# Danio rerio Serpin B6 (zgc:173729) [A7MCE3]

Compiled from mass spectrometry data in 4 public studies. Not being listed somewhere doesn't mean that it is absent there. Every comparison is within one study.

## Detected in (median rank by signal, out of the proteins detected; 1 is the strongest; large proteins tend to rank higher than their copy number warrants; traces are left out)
- gastrointestinal tract  #640 of 1700 (1 study)
- atrium  #2000 of 5300 (1 study)
- ventricle  #2100 of 5000 (1 study)
- sperm  #2200 of 4700 (1 study)
- PAC2 cells  #3800 of 6400 (1 study)

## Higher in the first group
- zebrafish PAC2 embryonic cell line cultured cells; day 14 (stationary phase) vs day 8 (exponential phase): 1.6x (n=4)